**Double-strand break repair protein (Mre11a), Rattus norvegicus**

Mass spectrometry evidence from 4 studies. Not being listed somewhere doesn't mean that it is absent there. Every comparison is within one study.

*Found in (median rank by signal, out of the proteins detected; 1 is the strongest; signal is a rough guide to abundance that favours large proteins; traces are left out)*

- R28 cells	no. 1000 of 4200 (1 study)
- neurointermediate lobe of pituitary	no. 4800 of 7800 (1 study)

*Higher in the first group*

- membrane-enriched fraction of rat L6 myoblast cell line differentiated into myotubes | 7-day myotubes vs undifferentiated myoblasts | 1.5x (n=3)
- neonatal rat ventricular myocytes in culture | Tbx18 transduction vs GFP transduction | 1.6x (n=5)